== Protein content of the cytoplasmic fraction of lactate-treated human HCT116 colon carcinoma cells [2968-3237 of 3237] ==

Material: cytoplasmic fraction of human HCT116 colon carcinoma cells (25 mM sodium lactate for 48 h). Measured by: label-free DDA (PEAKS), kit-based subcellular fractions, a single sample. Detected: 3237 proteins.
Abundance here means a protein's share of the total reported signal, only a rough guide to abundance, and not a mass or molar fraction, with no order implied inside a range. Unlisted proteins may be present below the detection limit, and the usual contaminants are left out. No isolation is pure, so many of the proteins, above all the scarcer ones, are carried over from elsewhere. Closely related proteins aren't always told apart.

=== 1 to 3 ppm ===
- ABCF3 – ATP-binding cassette sub-family F member 3
- ACAD10 – Acyl-CoA dehydrogenase family member 10
- AEBP2 – Zinc finger protein AEBP2
- AGAP1 – Arf-GAP with GTPase, ANK repeat and PH domain-containing protein 1
- AGAP3 – Arf-GAP with GTPase, ANK repeat and PH domain-containing protein 3
- APPL1 – DCC-interacting protein 13-alpha
- ARFGEF1 – Brefeldin A-inhibited guanine nucleotide-exchange protein 1
- ARFGEF2 – Brefeldin A-inhibited guanine nucleotide-exchange protein 2
- ARHGAP27 – Rho GTPase-activating protein 27
- ARID4B – AT-rich interactive domain-containing protein 4B
- ASCC1 – Activating signal cointegrator 1 complex subunit 1
- BUD13 – BUD13 homolog
- C17orf75 – Protein Njmu-R1
- C1orf174 – UPF0688 protein C1orf174
- C2CD5 – C2 domain-containing protein 5
- CBR4 – 3-oxoacyl-[acyl-carrier-protein] reductase
- CCDC59 – Thyroid transcription factor 1-associated protein 26
- CDC34 – Ubiquitin-conjugating enzyme E2 R1
- CDKN1A – Cyclin-dependent kinase inhibitor 1
- CDYL – Chromodomain Y-like protein
- CGN – Cingulin
- CHLSN – Protein cholesin
- CMAS – N-acylneuraminate cytidylyltransferase
- COL6A1 – Collagen alpha-1(VI) chain
- CPNE2 – Copine-2
- CTNNBIP1 – Beta-catenin-interacting protein 1
- CUL5 – Cullin-5
- DGCR8 – Microprocessor complex subunit DGCR8
- DGKA – Diacylglycerol kinase alpha
- DHX29 – ATP-dependent RNA helicase DHX29
- DIP2B – Disco-interacting protein 2 homolog B
- DLG3 – Disks large homolog 3
- DOCK1 – Dedicator of cytokinesis protein 1
- DOCK6 – Dedicator of cytokinesis protein 6
- EED – Polycomb protein EED
- EIF4E2 – Eukaryotic translation initiation factor 4E type 2
- ENDOG – Endonuclease G, mitochondrial
- EPHX2 – Bifunctional epoxide hydrolase 2
- ETNK1 – Ethanolamine kinase 1
- EXOC6B – Exocyst complex component 6B
- EXOC7 – Exocyst complex component 7
- FAM120B – Constitutive coactivator of peroxisome proliferator-activated receptor gamma
- FKBP15 – FK506-binding protein 15
- GABPA – GA-binding protein alpha chain
- GCA – Grancalcin
- GCC2 – GRIP and coiled-coil domain-containing protein 2
- GGA3 – ADP-ribosylation factor-binding protein GGA3
- GLYR1 – Cytokine-like nuclear factor N-PAC
- GNAQ – Guanine nucleotide-binding protein G(q) subunit alpha
- GRIPAP1 – GRIP1-associated protein 1
- HABP4 – Intracellular hyaluronan-binding protein 4
- HPS6 – BLOC-2 complex member HPS6
- HSP90AA4P – Putative heat shock protein HSP 90-alpha A4
- ILK – Scaffold protein ILK
- INPPL1 – Phosphatidylinositol 3,4,5-trisphosphate 5-phosphatase 2
- INTS12 – Integrator complex subunit 12
- INTS4 – Integrator complex subunit 4
- INTS5 – Integrator complex subunit 5
- ITM2C – Integral membrane protein 2C
- KAT7 – Histone acetyltransferase KAT7
- KDELR2 – ER lumen protein-retaining receptor 2
- KIF3B – Kinesin-like protein KIF3B
- LDAH – Lipid droplet-associated hydrolase
- LYRM4 – LYR motif-containing protein 4
- MEAK7 – MTOR-associated protein MEAK7
- METTL16 – RNA N(6)-adenosine-methyltransferase METTL16
- MID1 – E3 ubiquitin-protein ligase Midline-1
- MIEF1 – Mitochondrial ribosome and complex I assembly factor AltMIEF1
- MLLT1 – Protein ENL
- MLST8 – Target of rapamycin complex subunit LST8
- MRM3 – rRNA methyltransferase 3, mitochondrial
- MTERF3 – Transcription termination factor 3, mitochondrial
- NAA30 – N-alpha-acetyltransferase 30
- NCBP3 – Nuclear cap-binding protein subunit 3
- NCS1 – Neuronal calcium sensor 1
- NDE1 – Nuclear distribution protein nudE homolog 1
- NDFIP1 – NEDD4 family-interacting protein 1
- NECTIN3 – Nectin-3
- NEO1 – Neogenin
- NFATC2IP – NFATC2-interacting protein
- NFKB1 – Nuclear factor NF-kappa-B p105 subunit
- NUMB – Protein numb homolog
- NUP214 – Nuclear pore complex protein Nup214
- OPLAH – 5-oxoprolinase
- OPTN – Optineurin
- ORC3 – Origin recognition complex subunit 3
- PALM2AKAP2 – PALM2-AKAP2 fusion protein
- PAM – Peptidyl-glycine alpha-amidating monooxygenase
- PANK2 – Pantothenate kinase 2, mitochondrial
- PCLAF – PCNA-associated factor
- PCYT1A – Choline-phosphate cytidylyltransferase A
- PDCD2 – Programmed cell death protein 2
- PELO – Protein pelota homolog
- PHF3 – PHD finger protein 3
- PLCG2 – 1-phosphatidylinositol 4,5-bisphosphate phosphodiesterase gamma-2
- PMF1 – Polyamine-modulated factor 1
- POLR3E – DNA-directed RNA polymerase III subunit RPC5
- PPIP5K1 – Inositol hexakisphosphate and diphosphoinositol-pentakisphosphate kinase 1
- PTCD1 – Pentatricopeptide repeat-containing protein 1, mitochondrial
- PUM2 – Pumilio homolog 2
- RAB23 – Ras-related protein Rab-23
- RABAC1 – Prenylated Rab acceptor protein 1
- RABGAP1 – Rab GTPase-activating protein 1
- RBM19 – Probable RNA-binding protein 19
- RBMS1 – RNA-binding motif, single-stranded-interacting protein 1
- RCC1L – RCC1-like G exchanging factor-like protein
- RCOR1 – REST corepressor 1
- RELCH – RAB11-binding protein RELCH
- RFX1 – MHC class II regulatory factor RFX1
- RNF31 – E3 ubiquitin-protein ligase RNF31
- RPS6KB1 – Ribosomal protein S6 kinase beta-1
- SAMD1 – Sterile alpha motif domain-containing protein 1
- SEC61B – Protein transport protein Sec61 subunit beta
- SERPINE2 – Glia-derived nexin
- SETX – Probable helicase senataxin
- SIRT3 – NAD-dependent protein deacetylase sirtuin-3, mitochondrial
- SNX4 – Sorting nexin-4
- SPTBN2 – Spectrin beta chain, non-erythrocytic 2
- SRGAP2 – SLIT-ROBO Rho GTPase-activating protein 2
- STX6 – Syntaxin-6
- STXBP1 – Syntaxin-binding protein 1
- TBC1D9B – TBC1 domain family member 9B
- TEFM – Transcription elongation factor, mitochondrial
- TMA7 – Translation machinery-associated protein 7
- TRIM56 – E3 ubiquitin-protein ligase TRIM56
- TRRAP – Transformation/transcription domain-associated protein
- TSPYL1 – Testis-specific Y-encoded-like protein 1
- TTC38 – Tetratricopeptide repeat protein 38
- TTN – Titin
- TUBGCP3 – Gamma-tubulin complex component 3
- UACA – Uveal autoantigen with coiled-coil domains and ankyrin repeats
- VAV2 – Guanine nucleotide exchange factor VAV2
- VPS16 – Vacuolar protein sorting-associated protein 16 homolog
- VPS25 – Vacuolar protein-sorting-associated protein 25
- VPS33A – Vacuolar protein sorting-associated protein 33A
- WASL – Actin nucleation-promoting factor WASL
- WDTC1 – WD and tetratricopeptide repeats protein 1
- WIZ – Protein Wiz
- YJU2 – Splicing factor YJU2
- ZNF148 – Zinc finger protein 148
- ZNF830 – Zinc finger protein 830

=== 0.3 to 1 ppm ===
- AAK1 – AP2-associated protein kinase 1
- ABCC3 – ATP-binding cassette sub-family C member 3
- AFG2B – ATPase family gene 2 protein homolog B
- AFTPH – Aftiphilin
- ALAD – Delta-aminolevulinic acid dehydratase
- ARB2A – Cotranscriptional regulator ARB2A
- BBX – HMG box transcription factor BBX
- BICD2 – Protein bicaudal D homolog 2
- CARMIL2 – Capping protein, Arp2/3 and myosin-I linker protein 2
- CARNMT1 – Carnosine N-methyltransferase
- CC2D1A – Coiled-coil and C2 domain-containing protein 1A
- CCDC50 – Coiled-coil domain-containing protein 50
- CDC27 – Cell division cycle protein 27 homolog
- CDC42BPG – Serine/threonine-protein kinase MRCK gamma
- CMTR1 – Cap-specific mRNA (nucleoside-2'-O-)-methyltransferase 1
- COG4 – Conserved oligomeric Golgi complex subunit 4
- CRIPT – Cysteine-rich PDZ-binding protein
- CSK – Tyrosine-protein kinase CSK
- CSRP2 – Cysteine and glycine-rich protein 2
- CXXC1 – CXXC-type zinc finger protein 1
- DHX57 – Putative ATP-dependent RNA helicase DHX57
- DICER1 – Endoribonuclease Dicer
- DMAP1 – DNA methyltransferase 1-associated protein 1
- DNAJC10 – DnaJ homolog subfamily C member 10
- DUS2 – tRNA-dihydrouridine(20) synthase [NAD(P)+]-like
- DVL2 – Segment polarity protein dishevelled homolog DVL-2
- EARS2 – Nondiscriminating glutamyl-tRNA synthetase EARS2, mitochondrial
- EHHADH – Peroxisomal bifunctional enzyme
- EIF2AK4 – eIF-2-alpha kinase GCN2
- EIF2S3B – Eukaryotic translation initiation factor 2 subunit 3B
- FANCA – Fanconi anemia group A protein
- GOLGA4 – Golgin subfamily A member 4
- GOLPH3 – Golgi phosphoprotein 3
- GOLPH3L – Golgi phosphoprotein 3-like
- GUF1 – Translation factor GUF1, mitochondrial
- INTS10 – Integrator complex subunit 10
- KDM3A – Lysine-specific demethylase 3A
- KIF1B – Kinesin-like protein KIF1B
- KMT2A – Histone-lysine N-methyltransferase 2A
- MAD1L1 – Mitotic spindle assembly checkpoint protein MAD1
- MAN2B2 – Epididymis-specific alpha-mannosidase
- MAP1B – Microtubule-associated protein 1B
- MAP4K4 – Mitogen-activated protein kinase kinase kinase kinase 4
- MAZ – Myc-associated zinc finger protein
- MEAF6 – Chromatin modification-related protein MEAF6
- MED13L – Mediator of RNA polymerase II transcription subunit 13-like
- MED30 – Mediator of RNA polymerase II transcription subunit 30
- MRGBP – MRG/MORF4L-binding protein
- MRPL30 – Large ribosomal subunit protein uL30m
- MT1E – Metallothionein-1E
- MT2A – Metallothionein-2
- MTFMT – Methionyl-tRNA formyltransferase, mitochondrial
- NBN – Nibrin
- NDRG2 – Protein NDRG2
- NPEPL1 – Probable aminopeptidase NPEPL1
- NSMCE3 – Non-structural maintenance of chromosomes element 3 homolog
- NSUN4 – 5-cytosine rRNA methyltransferase NSUN4
- ORC2 – Origin recognition complex subunit 2
- PALD1 – Paladin
- PAPOLB – Poly(A) polymerase beta
- PATZ1 – POZ-, AT hook-, and zinc finger-containing protein 1
- PIK3C2A – Phosphatidylinositol 4-phosphate 3-kinase C2 domain-containing subunit alpha
- PLEKHA1 – Pleckstrin homology domain-containing family A member 1
- PLEKHA5 – Pleckstrin homology domain-containing family A member 5
- PLEKHG3 – Pleckstrin homology domain-containing family G member 3
- POLB – DNA polymerase beta
- POTEF – POTE ankyrin domain family member F
- RAB31 – Ras-related protein Rab-31
- RAB9A – Ras-related protein Rab-9A
- RABGAP1L – Rab GTPase-activating protein 1-like
- RBPMS2 – RNA-binding protein with multiple splicing 2
- RRAGC – Ras-related GTP-binding protein C
- RSBN1 – Lysine-specific demethylase 9
- SCAF8 – SR-related and CTD-associated factor 8
- SEC14L2 – SEC14-like protein 2
- SETD2 – Histone-lysine N-methyltransferase SETD2
- SMG1 – Serine/threonine-protein kinase SMG1
- SMURF2 – E3 ubiquitin-protein ligase SMURF2
- SORBS3 – Vinexin
- SOX9 – Transcription factor SOX-9
- SPECC1 – Cytospin-B
- SRPK2 – SRSF protein kinase 2
- STK3 – Serine/threonine-protein kinase 3
- TADA1 – Transcriptional adapter 1
- TAF6 – Transcription initiation factor TFIID subunit 6
- TAF9 – Transcription initiation factor TFIID subunit 9
- TAF9B – Transcription initiation factor TFIID subunit 9B
- TBC1D5 – TBC1 domain family member 5
- TGOLN2 – Trans-Golgi network integral membrane protein 2
- TP53BP2 – Apoptosis-stimulating of p53 protein 2
- TRAPPC8 – Trafficking protein particle complex subunit 8
- TRIM24 – Transcription intermediary factor 1-alpha
- TRIM38 – E3 ubiquitin-protein ligase TRIM38
- TTC27 – Tetratricopeptide repeat protein 27
- TTC9C – Tetratricopeptide repeat protein 9C
- TUT1 – Speckle targeted PIP5K1A-regulated poly(A) polymerase
- TXLNG – Gamma-taxilin
- UBTD1 – Ubiquitin domain-containing protein 1
- UPF3B – Regulator of nonsense transcripts 3B
- USP16 – Ubiquitin carboxyl-terminal hydrolase 16
- USP4 – Ubiquitin carboxyl-terminal hydrolase 4
- VPS41 – Vacuolar protein sorting-associated protein 41 homolog
- VPS45 – Vacuolar protein sorting-associated protein 45
- WASHC2A – WASH complex subunit 2A
- WDR48 – WD repeat-containing protein 48
- WNK1 – Serine/threonine-protein kinase WNK1
- ZFYVE16 – Zinc finger FYVE domain-containing protein 16
- ZGPAT – Zinc finger CCCH-type with G patch domain-containing protein
- ZMYM4 – Zinc finger MYM-type protein 4
- ZNF629 – Zinc finger protein 629
- ZW10 – Centromere/kinetochore protein zw10 homolog

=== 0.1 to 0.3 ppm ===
- BRAF – Serine/threonine-protein kinase B-raf
- BRD7 – Bromodomain-containing protein 7
- COMMD9 – COMM domain-containing protein 9
- DSCC1 – Sister chromatid cohesion protein DCC1
- EXOC2 – Exocyst complex component 2
- FBXL12 – F-box/LRR-repeat protein 12
- INPP4B – Inositol polyphosphate 4-phosphatase type II
- MED20 – Mediator of RNA polymerase II transcription subunit 20
- MED31 – Mediator of RNA polymerase II transcription subunit 31
- MMAB – Corrinoid adenosyltransferase MMAB
- PFKFB2 – 6-phosphofructo-2-kinase/fructose-2,6-bisphosphatase 2
- SCFD2 – Sec1 family domain-containing protein 2
- TRIO – Triple functional domain protein
- YAF2 – YY1-associated factor 2

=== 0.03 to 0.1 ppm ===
- IPO8 – Importin-8
- JCAD – Junctional cadherin 5-associated protein
- PRKCI – Protein kinase C iota type
- TRIP11 – Thyroid receptor-interacting protein 11